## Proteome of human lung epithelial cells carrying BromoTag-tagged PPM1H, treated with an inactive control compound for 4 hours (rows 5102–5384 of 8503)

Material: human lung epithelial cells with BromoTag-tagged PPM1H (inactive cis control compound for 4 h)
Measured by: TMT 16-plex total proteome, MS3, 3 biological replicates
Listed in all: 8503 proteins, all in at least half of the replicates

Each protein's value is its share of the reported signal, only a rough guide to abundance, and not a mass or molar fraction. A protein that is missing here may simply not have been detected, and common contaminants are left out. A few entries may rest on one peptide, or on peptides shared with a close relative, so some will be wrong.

| rank | symbol | protein id | name | amount (ppm) |
| --- | --- | --- | --- | --- |
| 5102 | KCTD10 | Q9H3F6 | BTB/POZ domain-containing adapter for CUL3-mediated RhoA degradation protein 3 | 12 |
| 5103 | KLHDC4 | Q8TBB5 | Kelch domain-containing protein 4 | 12 |
| 5104 | KIF3A | Q9Y496 | Kinesin-like protein KIF3A | 12 |
| 5105 | PHLDA3 | Q9Y5J5 | Pleckstrin homology-like domain family A member 3 | 11 |
| 5106 | HABP4 | Q5JVS0 | Intracellular hyaluronan-binding protein 4 | 11 |
| 5107 | MARVELD1 | Q9BSK0 | MARVEL domain-containing protein 1 | 11 |
| 5108 | OBSL1 | O75147 | Obscurin-like protein 1 | 11 |
| 5109 | FAM20B | O75063 | Glycosaminoglycan xylosylkinase | 11 |
| 5110 | ARMC8 | Q8IUR7 | Armadillo repeat-containing protein 8 | 11 |
| 5111 | SH3BP4 | Q9P0V3 | SH3 domain-binding protein 4 | 11 |
| 5112 | POFUT2 | Q9Y2G5 | GDP-fucose protein O-fucosyltransferase 2 | 11 |
| 5113 | SLC25A51 | Q9H1U9 | Mitochondrial nicotinamide adenine dinucleotide transporter SLC25A51 | 11 |
| 5114 | TLK1 | Q9UKI8 | Serine/threonine-protein kinase tousled-like 1 | 11 |
| 5115 | FGD4 | Q96M96 | FYVE, RhoGEF and PH domain-containing protein 4 | 11 |
| 5116 | DAPK3 | O43293 | Death-associated protein kinase 3 | 11 |
| 5117 | NGLY1 | Q96IV0 | Peptide-N(4)-(N-acetyl-beta-glucosaminyl)asparagine amidase | 11 |
| 5118 | DHTKD1 | Q96HY7 | 2-oxoadipate dehydrogenase complex component E1 | 11 |
| 5119 | AP4M1 | O00189 | AP-4 complex subunit mu-1 | 11 |
| 5120 | LSM14B | Q9BX40 | Protein LSM14 homolog B | 11 |
| 5121 | TAP1 | Q03518 | Antigen peptide transporter 1 | 11 |
| 5122 | STAT2 | P52630 | Signal transducer and activator of transcription 2 | 11 |
| 5123 | KAT8 | Q9H7Z6 | Histone acetyltransferase KAT8 | 11 |
| 5124 | BAK1 | Q16611 | Bcl-2 homologous antagonist/killer | 11 |
| 5125 | SIRT3 | Q9NTG7 | NAD-dependent protein deacetylase sirtuin-3, mitochondrial | 11 |
| 5126 | SPC25 | Q9HBM1 | Kinetochore protein Spc25 | 11 |
| 5127 | ASAP2 | O43150 | Arf-GAP with SH3 domain, ANK repeat and PH domain-containing protein 2 | 11 |
| 5128 | ARAP1 | Q96P48 | Arf-GAP with Rho-GAP domain, ANK repeat and PH domain-containing protein 1 | 11 |
| 5129 | VAV2 | P52735 | Guanine nucleotide exchange factor VAV2 | 11 |
| 5130 | RRAGC | Q9HB90 | Ras-related GTP-binding protein C | 11 |
| 5131 | ANTKMT | Q9BQD7 | Adenine nucleotide translocase lysine N-methyltransferase | 11 |
| 5132 | TDRD3 | Q9H7E2 | Tudor domain-containing protein 3 | 11 |
| 5133 | DHX35 | Q9H5Z1 | Probable ATP-dependent RNA helicase DHX35 | 11 |
| 5134 | ZFP36L2 | P47974 | mRNA decay activator protein ZFP36L2 | 11 |
| 5135 | OTUD4 | Q01804 | OTU domain-containing protein 4 | 11 |
| 5136 | RANBP10 | Q6VN20 | Ran-binding protein 10 | 11 |
| 5137 | NANP | Q8TBE9 | N-acylneuraminate-9-phosphatase | 11 |
| 5138 | MSRB3 | Q8IXL7 | Methionine-R-sulfoxide reductase B3 | 11 |
| 5139 | PHKG2 | P15735 | Phosphorylase b kinase gamma catalytic chain, liver/testis isoform | 11 |
| 5140 | C2orf76 | Q3KRA6 | UPF0538 protein C2orf76 | 11 |
| 5141 | ATR | Q13535 | Serine/threonine-protein kinase ATR | 11 |
| 5142 | WDR37 | Q9Y2I8 | WD repeat-containing protein 37 | 11 |
| 5143 | FYTTD1 | Q96QD9 | UAP56-interacting factor | 11 |
| 5144 | CHKA | P35790 | Choline kinase alpha | 11 |
| 5145 | USP32 | Q8NFA0 | Ubiquitin carboxyl-terminal hydrolase 32 | 11 |
| 5146 | ZNF146 | Q15072 | Zinc finger protein OZF | 11 |
| 5147 | GDPGP1 | Q6ZNW5 | GDP-D-glucose phosphorylase 1 | 11 |
| 5148 | TOR3A | Q9H497 | Torsin-3A | 11 |
| 5149 | CHD2 | O14647 | Chromodomain-helicase-DNA-binding protein 2 | 11 |
| 5150 | BOLA1 | Q9Y3E2 | BolA-like protein 1 | 11 |
| 5151 | CLDN1 | O95832 | Claudin-1 | 11 |
| 5152 | NBEA | Q8NFP9 | Neurobeachin | 11 |
| 5153 | GGA2 | Q9UJY4 | ADP-ribosylation factor-binding protein GGA2 | 11 |
| 5154 | DNMBP | Q6XZF7 | Dynamin-binding protein | 11 |
| 5155 | TTC38 | Q5R3I4 | Tetratricopeptide repeat protein 38 | 11 |
| 5156 | AXL | P30530 | Tyrosine-protein kinase receptor UFO | 11 |
| 5157 | MT2A | P02795 | Metallothionein-2 | 11 |
| 5158 | TATDN3 | Q17R31 | Deoxyribonuclease TATDN3 | 11 |
| 5159 | HLA-C | P10321 | HLA class I histocompatibility antigen, C alpha chain | 11 |
| 5160 | HUS1 | O60921 | Checkpoint protein HUS1 | 11 |
| 5161 | SETD1A | O15047 | Histone-lysine N-methyltransferase SETD1A | 11 |
| 5162 | DCAKD | Q8WVC6 | Dephospho-CoA kinase domain-containing protein | 11 |
| 5163 | FZD6 | O60353 | Frizzled-6 | 11 |
| 5164 | INTS12 | Q96CB8 | Integrator complex subunit 12 | 11 |
| 5165 | POLE2 | P56282 | DNA polymerase epsilon subunit 2 | 11 |
| 5166 | ACTR8 | Q9H981 | Actin-related protein 8 | 11 |
| 5167 | TCEAL1 | Q15170 | Transcription elongation factor A protein-like 1 | 11 |
| 5168 | ACAD11 | Q709F0 | Acyl-CoA dehydrogenase family member 11 | 11 |
| 5169 | ZCRB1 | Q8TBF4 | Zinc finger CCHC-type and RNA-binding motif-containing protein 1 | 11 |
| 5170 | EPM2AIP1 | Q7L775 | EPM2A-interacting protein 1 | 11 |
| 5171 | NAXD | Q8IW45 | ATP-dependent (S)-NAD(P)H-hydrate dehydratase | 11 |
| 5172 | AP3S2 | P59780 | AP-3 complex subunit sigma-2 | 11 |
| 5173 | PPCDC | Q96CD2 | Phosphopantothenoylcysteine decarboxylase | 11 |
| 5174 | DBX1 | A6NMT0 | Homeobox protein DBX1 | 11 |
| 5175 | MICALL1 | Q8N3F8 | MICAL-like protein 1 | 11 |
| 5176 | KCTD3 | Q9Y597 | BTB/POZ domain-containing protein KCTD3 | 11 |
| 5177 | GTF2H1 | P32780 | General transcription factor IIH subunit 1 | 11 |
| 5178 | RBM15B | Q8NDT2 | Putative RNA-binding protein 15B | 11 |
| 5179 | SLCO4A1 | Q96BD0 | Solute carrier organic anion transporter family member 4A1 | 11 |
| 5180 | TANC1 | Q9C0D5 | Protein TANC1 | 11 |
| 5181 | KTI12 | Q96EK9 | Protein KTI12 homolog | 11 |
| 5182 | METTL9 | Q9H1A3 | Protein-L-histidine N-pros-methyltransferase | 11 |
| 5183 | PPP2R1B | P30154 | Serine/threonine-protein phosphatase 2A 65 kDa regulatory subunit A beta isoform | 11 |
| 5184 | FXN | Q16595 | Frataxin, mitochondrial | 11 |
| 5185 | SLC38A10 | Q9HBR0 | Solute carrier family 38 member 10 | 11 |
| 5186 | PCDHA13 | Q9Y5I0 | Protocadherin alpha-13 | 11 |
| 5187 | LDLRAP1 | Q5SW96 | Low density lipoprotein receptor adapter protein 1 | 11 |
| 5188 | MTMR11 | A4FU01 | Myotubularin-related protein 11 | 11 |
| 5189 | PLEKHG3 | A1L390 | Pleckstrin homology domain-containing family G member 3 | 11 |
| 5190 | SLC25A32 | Q9H2D1 | Solute carrier family 25 member 32 | 11 |
| 5191 | KRT20 | P35900 | Keratin, type I cytoskeletal 20 | 11 |
| 5192 | GTF2H4 | Q92759 | General transcription factor IIH subunit 4 | 11 |
| 5193 | PAFAH2 | Q99487 | Platelet-activating factor acetylhydrolase 2, cytoplasmic | 11 |
| 5194 | DIS3L | Q8TF46 | DIS3-like exonuclease 1 | 11 |
| 5195 | TNRC6A | Q8NDV7 | Trinucleotide repeat-containing gene 6A protein | 11 |
| 5196 | CAMK1D | Q8IU85 | Calcium/calmodulin-dependent protein kinase type 1D | 11 |
| 5197 | USP13 | Q92995 | Ubiquitin carboxyl-terminal hydrolase 13 | 11 |
| 5198 | PPP1R18 | Q6NYC8 | Phostensin | 11 |
| 5199 | VEZF1 | Q14119 | Vascular endothelial zinc finger 1 | 11 |
| 5200 | CTU1 | Q7Z7A3 | Cytoplasmic tRNA 2-thiolation protein 1 | 11 |
| 5201 | SMAP2 | Q8WU79 | Stromal membrane-associated protein 2 | 11 |
| 5202 | DDHD1 | Q8NEL9 | Phospholipase DDHD1 | 11 |
| 5203 | MFSD3 | Q96ES6 | Major facilitator superfamily domain-containing protein 3 | 11 |
| 5204 | MOB3A | Q96BX8 | MOB kinase activator 3A | 11 |
| 5205 | CRELD1 | Q96HD1 | Protein disulfide isomerase CRELD1 | 11 |
| 5206 | ANK3 | Q12955 | Ankyrin-3 | 11 |
| 5207 | KIN | O60870 | DNA/RNA-binding protein KIN17 | 11 |
| 5208 | LGALS2 | P05162 | Galectin-2 | 11 |
| 5209 | MTERF4 | Q7Z6M4 | Transcription termination factor 4, mitochondrial | 11 |
| 5210 | PKMYT1 | Q99640 | Membrane-associated tyrosine- and threonine-specific cdc2-inhibitory kinase | 11 |
| 5211 | GTF2H3 | Q13889 | General transcription factor IIH subunit 3 | 11 |
| 5212 | TSEN2 | Q8NCE0 | tRNA-splicing endonuclease subunit Sen2 | 11 |
| 5213 | GRB10 | Q13322 | Growth factor receptor-bound protein 10 | 11 |
| 5214 | CD58 | P19256 | Lymphocyte function-associated antigen 3 | 11 |
| 5215 | KIAA0232 | Q92628 | Uncharacterized protein KIAA0232 | 11 |
| 5216 | USP25 | Q9UHP3 | Ubiquitin carboxyl-terminal hydrolase 25 | 11 |
| 5217 | WDR45B | Q5MNZ6 | WD repeat domain phosphoinositide-interacting protein 3 | 11 |
| 5218 | RAB6D | Q53S08 | Ras-related protein Rab-6D | 11 |
| 5219 | DPYSL5 | Q9BPU6 | Dihydropyrimidinase-related protein 5 | 11 |
| 5220 | ARL6 | Q9H0F7 | ADP-ribosylation factor-like protein 6 | 11 |
| 5221 | TMEM126B | Q8IUX1 | Complex I assembly factor TMEM126B, mitochondrial | 11 |
| 5222 | HAUS8 | Q9BT25 | HAUS augmin-like complex subunit 8 | 11 |
| 5223 | DICER1 | Q9UPY3 | Endoribonuclease Dicer | 11 |
| 5224 | COMMD1 | Q8N668 | COMM domain-containing protein 1 | 11 |
| 5225 | SH3BGRL2 | Q9UJC5 | SH3 domain-binding glutamic acid-rich-like protein 2 | 11 |
| 5226 | NEBL | O76041 | Nebulette | 11 |
| 5227 | GPX4 | P36969 | Phospholipid hydroperoxide glutathione peroxidase GPX4 | 11 |
| 5228 | HEMK2 | Q9Y5N5 | Methyltransferase HEMK2 | 11 |
| 5229 | HMGN5 | P82970 | High mobility group nucleosome-binding domain-containing protein 5 | 11 |
| 5230 | TRMT2A | Q8IZ69 | tRNA (uracil-5-)-methyltransferase homolog A | 11 |
| 5231 | GGA1 | Q9UJY5 | ADP-ribosylation factor-binding protein GGA1 | 11 |
| 5232 | NAF1 | Q96HR8 | H/ACA ribonucleoprotein complex non-core subunit NAF1 | 11 |
| 5233 | FA2H | Q7L5A8 | Fatty acid 2-hydroxylase | 11 |
| 5234 | CEP44 | Q9C0F1 | Centrosomal protein of 44 kDa | 11 |
| 5235 | MED15 | Q96RN5 | Mediator of RNA polymerase II transcription subunit 15 | 11 |
| 5236 | KLHDC2 | Q9Y2U9 | Kelch domain-containing protein 2 | 11 |
| 5237 | APOOL | Q6UXV4 | MICOS complex subunit MIC27 | 11 |
| 5238 | ICMT | O60725 | Protein-S-isoprenylcysteine O-methyltransferase | 11 |
| 5239 | CYBRD1 | Q53TN4 | Plasma membrane ascorbate-dependent reductase CYBRD1 | 11 |
| 5240 | UBR3 | Q6ZT12 | E3 ubiquitin-protein ligase UBR3 | 11 |
| 5241 | C1orf52 | Q8N6N3 | UPF0690 protein C1orf52 | 11 |
| 5242 | TTC13 | Q8NBP0 | Tetratricopeptide repeat protein 13 | 11 |
| 5243 | MBP | P02686 | Myelin basic protein | 11 |
| 5244 | RSBN1L | Q6PCB5 | Lysine-specific demethylase RSBN1L | 11 |
| 5245 | GATD1 | Q8NB37 | Glutamine amidotransferase-like class 1 domain-containing protein 1 | 11 |
| 5246 | OSTM1 | Q86WC4 | Osteopetrosis-associated transmembrane protein 1 | 11 |
| 5247 | AKR1B15 | C9JRZ8 | Aldo-keto reductase family 1 member B15 | 11 |
| 5248 | MAX | P61244 | Protein max | 11 |
| 5249 | IFT56 | A0AVF1 | Intraflagellar transport protein 56 | 11 |
| 5250 | PDE4DIP | Q5VU43 | Myomegalin | 11 |
| 5251 | ZNG1B | Q8IUF1 | Zinc-regulated GTPase metalloprotein activator 1B | 11 |
| 5252 | RPP25 | Q9BUL9 | Ribonuclease P protein subunit p25 | 11 |
| 5253 | ARHGEF11 | O15085 | Rho guanine nucleotide exchange factor 11 | 11 |
| 5254 | KIFAP3 | Q92845 | Kinesin-associated protein 3 | 11 |
| 5255 | MED23 | Q9ULK4 | Mediator of RNA polymerase II transcription subunit 23 | 11 |
| 5256 | CHCHD1 | Q96BP2 | Small ribosomal subunit protein mS37 | 11 |
| 5257 | EXT2 | Q93063 | Exostosin-2 | 11 |
| 5258 | TBC1D10A | Q9BXI6 | TBC1 domain family member 10A | 11 |
| 5259 | MTRF1L | Q9UGC7 | Peptide chain release factor 1-like, mitochondrial | 11 |
| 5260 | TBC1D8B | Q0IIM8 | TBC1 domain family member 8B | 11 |
| 5261 | RILPL1 | Q5EBL4 | RILP-like protein 1 | 11 |
| 5262 | LENG8 | Q96PV6 | Leukocyte receptor cluster member 8 | 11 |
| 5263 | DGKA | P23743 | Diacylglycerol kinase alpha | 11 |
| 5264 | KLHL11 | Q9NVR0 | Kelch-like protein 11 | 11 |
| 5265 | MRM2 | Q9UI43 | rRNA methyltransferase 2, mitochondrial | 11 |
| 5266 | IRAK4 | Q9NWZ3 | Interleukin-1 receptor-associated kinase 4 | 11 |
| 5267 | RABEP1 | Q15276 | Rab GTPase-binding effector protein 1 | 11 |
| 5268 | CLN5 | O75503 | Bis(monoacylglycero)phosphate synthase CLN5 | 11 |
| 5269 | RNGTT | O60942 | mRNA-capping enzyme | 11 |
| 5270 | MTRR | Q9UBK8 | Methionine synthase reductase | 11 |
| 5271 | MPC2 | O95563 | Mitochondrial pyruvate carrier 2 | 11 |
| 5272 | OSBPL10 | Q9BXB5 | Oxysterol-binding protein-related protein 10 | 11 |
| 5273 | SBF1 | O95248 | Myotubularin-related protein 5 | 11 |
| 5274 | B3GLCT | Q6Y288 | Beta-1,3-glucosyltransferase | 11 |
| 5275 | CNOT8 | Q9UFF9 | CCR4-NOT transcription complex subunit 8 | 11 |
| 5276 | RHBDF2 | Q6PJF5 | Inactive rhomboid protein 2 | 11 |
| 5277 | ASRGL1 | Q7L266 | Isoaspartyl peptidase/L-asparaginase | 11 |
| 5278 | USP16 | Q9Y5T5 | Ubiquitin carboxyl-terminal hydrolase 16 | 11 |
| 5279 | UBXN6 | Q9BZV1 | UBX domain-containing protein 6 | 11 |
| 5280 | MTFR1L | Q9H019 | Mitochondrial fission regulator 1-like | 11 |
| 5281 | TAF6L | Q9Y6J9 | TAF6-like RNA polymerase II p300/CBP-associated factor-associated factor 65 kDa subunit 6L | 10 |
| 5282 | VWA2 | Q5GFL6 | von Willebrand factor A domain-containing protein 2 | 10 |
| 5283 | TRIM3 | O75382 | Tripartite motif-containing protein 3 | 10 |
| 5284 | SHPK | Q9UHJ6 | Sedoheptulokinase | 10 |
| 5285 | URGCP | Q8TCY9 | Up-regulator of cell proliferation | 10 |
| 5286 | PRRC2B | Q5JSZ5 | Protein PRRC2B | 10 |
| 5287 | ACADS | P16219 | Short-chain specific acyl-CoA dehydrogenase, mitochondrial | 10 |
| 5288 | TFB1M | Q8WVM0 | Dimethyladenosine transferase 1, mitochondrial | 10 |
| 5289 | EML3 | Q32P44 | Echinoderm microtubule-associated protein-like 3 | 10 |
| 5290 | ANKRD40 | Q6AI12 | Ankyrin repeat domain-containing protein 40 | 10 |
| 5291 | KIF1C | O43896 | Kinesin-like protein KIF1C | 10 |
| 5292 | IFT20 | Q8IY31 | Intraflagellar transport protein 20 homolog | 10 |
| 5293 | RALBP1 | Q15311 | RalA-binding protein 1 | 10 |
| 5294 | SPAG5 | Q96R06 | Sperm-associated antigen 5 | 10 |
| 5295 | LRP8 | Q14114 | Low-density lipoprotein receptor-related protein 8 | 10 |
| 5296 | MOB2 | Q70IA6 | MOB kinase activator 2 | 10 |
| 5297 | ING5 | Q8WYH8 | Inhibitor of growth protein 5 | 10 |
| 5298 | GEMIN2 | O14893 | Gem-associated protein 2 | 10 |
| 5299 | ARV1 | Q9H2C2 | Protein ARV1 | 10 |
| 5300 | NGEF | Q8N5V2 | Ephexin-1 | 10 |
| 5301 | ADGRG2 | Q8IZP9 | Adhesion G-protein coupled receptor G2 | 10 |
| 5302 | EAPP | Q56P03 | E2F-associated phosphoprotein | 10 |
| 5303 | INSR | P06213 | Insulin receptor | 10 |
| 5304 | HLCS | P50747 | Biotin--protein ligase | 10 |
| 5305 | LLGL1 | Q15334 | Lethal(2) giant larvae protein homolog 1 | 10 |
| 5306 | MIB1 | Q86YT6 | E3 ubiquitin-protein ligase MIB1 | 10 |
| 5307 | SLMAP | Q14BN4 | Sarcolemmal membrane-associated protein | 10 |
| 5308 | C3orf33 | Q6P1S2 | Protein C3orf33 | 10 |
| 5309 | ZFC3H1 | O60293 | Zinc finger C3H1 domain-containing protein | 10 |
| 5310 | TSC22D2 | O75157 | TSC22 domain family protein 2 | 10 |
| 5311 | PRSS23 | O95084 | Serine protease 23 | 10 |
| 5312 | ENTPD6 | O75354 | Ectonucleoside triphosphate diphosphohydrolase 6 | 10 |
| 5313 | SNX18 | Q96RF0 | Sorting nexin-18 | 10 |
| 5314 | ARHGEF18 | Q6ZSZ5 | Rho guanine nucleotide exchange factor 18 | 10 |
| 5315 | IRF2BPL | Q9H1B7 | Probable E3 ubiquitin-protein ligase IRF2BPL | 10 |
| 5316 | CCDC134 | Q9H6E4 | Coiled-coil domain-containing protein 134 | 10 |
| 5317 | KLF16 | Q9BXK1 | Krueppel-like factor 16 | 10 |
| 5318 | DDC | P20711 | Aromatic-L-amino-acid decarboxylase | 10 |
| 5319 | FAS | P25445 | Tumor necrosis factor receptor superfamily member 6 | 10 |
| 5320 | RNF5 | Q99942 | E3 ubiquitin-protein ligase RNF5 | 10 |
| 5321 | COPRS | Q9NQ92 | Coordinator of PRMT5 and differentiation stimulator | 10 |
| 5322 | YEATS4 | O95619 | YEATS domain-containing protein 4 | 10 |
| 5323 | POM121 | Q96HA1 | Nuclear envelope pore membrane protein POM 121 | 10 |
| 5324 | NFKBIB | Q15653 | NF-kappa-B inhibitor beta | 10 |
| 5325 | FRRS1 | Q6ZNA5 | Ferric-chelate reductase 1 | 10 |
| 5326 | CDCA2 | Q69YH5 | Cell division cycle-associated protein 2 | 10 |
| 5327 | BRD9 | Q9H8M2 | Bromodomain-containing protein 9 | 10 |
| 5328 | NSMCE4A | Q9NXX6 | Non-structural maintenance of chromosomes element 4 homolog A | 10 |
| 5329 | ST7 | Q9NRC1 | Suppressor of tumorigenicity 7 protein | 10 |
| 5330 | A1CF | Q9NQ94 | APOBEC1 complementation factor | 10 |
| 5331 | GGA3 | Q9NZ52 | ADP-ribosylation factor-binding protein GGA3 | 10 |
| 5332 | TOR4A | Q9NXH8 | Torsin-4A | 10 |
| 5333 | SLC35B1 | P78383 | Solute carrier family 35 member B1 | 10 |
| 5334 | NCDN | Q9UBB6 | Neurochondrin | 10 |
| 5335 | ZNF24 | P17028 | Zinc finger protein 24 | 10 |
| 5336 | PIP4K2B | P78356 | Phosphatidylinositol 5-phosphate 4-kinase type-2 beta | 10 |
| 5337 | TIMM8B | Q9Y5J9 | Mitochondrial import inner membrane translocase subunit Tim8 B | 10 |
| 5338 | PHF8 | Q9UPP1 | Histone lysine demethylase PHF8 | 10 |
| 5339 | YIPF1 | Q9Y548 | Protein YIPF1 | 10 |
| 5340 | TADA1 | Q96BN2 | Transcriptional adapter 1 | 10 |
| 5341 | BUB1 | O43683 | Mitotic checkpoint serine/threonine-protein kinase BUB1 | 10 |
| 5342 | RAB12 | Q6IQ22 | Ras-related protein Rab-12 | 10 |
| 5343 | STEAP1B | Q6NZ63 | STEAP family member 1B | 10 |
| 5344 | ZWINT | O95229 | Outer kinetochore KNL1 complex subunit ZWINT | 10 |
| 5345 | CACTIN | Q8WUQ7 | Splicing factor Cactin | 10 |
| 5346 | BLOC1S5 | Q8TDH9 | Biogenesis of lysosome-related organelles complex 1 subunit 5 | 10 |
| 5347 | WARS2 | Q9UGM6 | Tryptophan--tRNA ligase, mitochondrial | 10 |
| 5348 | LTBR | P36941 | Tumor necrosis factor receptor superfamily member 3 | 10 |
| 5349 | CLK3 | P49761 | Dual specificity protein kinase CLK3 | 10 |
| 5350 | TMEM120A | Q9BXJ8 | Transmembrane protein 120A | 10 |
| 5351 | RBM6 | P78332 | RNA-binding protein 6 | 10 |
| 5352 | ADGRG6 | Q86SQ4 | Adhesion G-protein coupled receptor G6 | 10 |
| 5353 | POLB | P06746 | DNA polymerase beta | 10 |
| 5354 | CDK16 | Q00536 | Cyclin-dependent kinase 16 | 10 |
| 5355 | SPNS1 | Q9H2V7 | Protein spinster homolog 1 | 10 |
| 5356 | ARSA | P15289 | Arylsulfatase A | 10 |
| 5357 | ROR1 | Q01973 | Inactive tyrosine-protein kinase transmembrane receptor ROR1 | 10 |
| 5358 | RMDN2 | Q96LZ7 | Regulator of microtubule dynamics protein 2 | 10 |
| 5359 | CARD19 | Q96LW7 | Caspase recruitment domain-containing protein 19 | 10 |
| 5360 | ADAM15 | Q13444 | Disintegrin and metalloproteinase domain-containing protein 15 | 10 |
| 5361 | FEZ2 | Q9UHY8 | Fasciculation and elongation protein zeta-2 | 10 |
| 5362 | BORCS7 | Q96B45 | BLOC-1-related complex subunit 7 | 10 |
| 5363 | FAM234A | Q9H0X4 | Protein FAM234A | 10 |
| 5364 | C1GALT1C1 | Q96EU7 | C1GALT1-specific chaperone 1 | 10 |
| 5365 | WDR62 | O43379 | WD repeat-containing protein 62 | 10 |
| 5366 | INO80C | Q6PI98 | INO80 complex subunit C | 10 |
| 5367 | SCD5 | Q86SK9 | Stearoyl-CoA desaturase 5 | 10 |
| 5368 | NEPRO | Q6NW34 | Nucleolus and neural progenitor protein | 9.9 |
| 5369 | STX17 | P56962 | Syntaxin-17 | 9.9 |
| 5370 | ANO10 | Q9NW15 | Anoctamin-10 | 9.9 |
| 5371 | PNKD | Q8N490 | Probable thioesterase PNKD | 9.9 |
| 5372 | ARHGAP29 | Q52LW3 | Rho GTPase-activating protein 29 | 9.9 |
| 5373 | PSMB9 | P28065 | Proteasome subunit beta type-9 | 9.9 |
| 5374 | PKD2 | Q13563 | Polycystin-2 | 9.9 |
| 5375 | ATN1 | P54259 | Atrophin-1 | 9.9 |
| 5376 | SHKBP1 | Q8TBC3 | SH3KBP1-binding protein 1 | 9.9 |
| 5377 | PARVB | Q9HBI1 | Beta-parvin | 9.9 |
| 5378 | NEU1 | Q99519 | Sialidase-1 | 9.9 |
| 5379 | KIF5A | Q12840 | Kinesin heavy chain isoform 5A | 9.9 |
| 5380 | XPO6 | Q96QU8 | Exportin-6 | 9.9 |
| 5381 | FXYD2 | P54710 | Sodium/potassium-transporting ATPase subunit gamma | 9.9 |
| 5382 | COX18 | Q8N8Q8 | Cytochrome c oxidase assembly protein COX18, mitochondrial | 9.9 |
| 5383 | RAB40C | Q96S21 | Ras-related protein Rab-40C | 9.8 |
| 5384 | BCKDK | O14874 | Branched-chain alpha-ketoacid dehydrogenase kinase | 9.8 |